## Coenzyme Q9

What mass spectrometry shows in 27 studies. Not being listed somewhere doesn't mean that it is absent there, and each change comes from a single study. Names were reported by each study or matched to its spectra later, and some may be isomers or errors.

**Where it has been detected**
  blood plasma (Homo sapiens)	3 studies
  liver (Mus musculus)	3 studies
  feces (Homo sapiens)	2 studies
  cerebral cortex (Mus musculus)	2 studies
  right ventricle (Ovis aries)	2 studies
  head (Drosophila melanogaster)	1 study
  liver (Homo sapiens)	1 study
  urine (Homo sapiens)	1 study
  bone (Homo sapiens)	1 study
  Hep3B cells (Homo sapiens)	1 study
  heart (Mus musculus)	1 study
  epididymal adipose tissue (Mus musculus)	1 study
  skeletal muscle (Mus musculus)	1 study
  RAW264.7 cells (Mus musculus)	1 study
  CD8+ T cells (Mus musculus)	1 study
  mPDAC1 cells (Mus musculus)	1 study
  pancreatic tumor cancer cells (Mus musculus)	1 study
  pancreatic cancer cells (Mus musculus)	1 study
  feces (Mus musculus)	1 study
  CD4+ T cells (Mus musculus)	1 study
  blood plasma (Mus musculus)	1 study
  portal vein plasma (Mus musculus)	1 study
  cecal contents (Mus musculus)	1 study
  bone marrow-derived macrophages (Mus musculus)	1 study
  brain (Mus musculus)	1 study
  blood serum (Rattus norvegicus)	1 study
  hippocampus (Rattus norvegicus)	1 study
  gastrocnemius muscle (Rattus norvegicus)	1 study
  heart (Rattus norvegicus)	1 study
  kidney (Rattus norvegicus)	1 study
  lung (Rattus norvegicus)	1 study
  liver (Rattus norvegicus)	1 study
  feces (microbial community with Homo sapiens)	1 study

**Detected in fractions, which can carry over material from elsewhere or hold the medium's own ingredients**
  RAW264.7 cells, mitochondria (Mus musculus)	1 study
  RAW264.7 cells, nucleus (Mus musculus)	1 study
  skeletal muscle, mitochondria (Mus musculus)	1 study

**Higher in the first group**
  age 24 months vs birth — feces of infants and young children — 10× (n=40)
  specific-pathogen-free microbiota vs germ-free — feces of adult C57BL/6 mice — 3.2× (n=6)

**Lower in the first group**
  LPS plus IFNγ vs untreated — bone marrow-derived macrophages from mice — 3.2× (n=4)
  Th17 conditions vs no added cytokines, wild type — in vitro differentiated CD4+ T cells from wild-type C57BL/6 mice — 1.7× (n=3)
  daytime feeding vs night feeding, collected at ZT23 — liver of adult male C57BL/6 mice — 5.5× (n=3)
  high cholesterol/high fat diet vs normal diet, both Ldlr knockout — thioglycollate-elicited peritoneal macrophages of male mice — 2.7× (n=9)
  Ldlr knockout vs wild type, both on high cholesterol/high fat diet — thioglycollate-elicited peritoneal macrophages of male mice — 1.9× (n=9)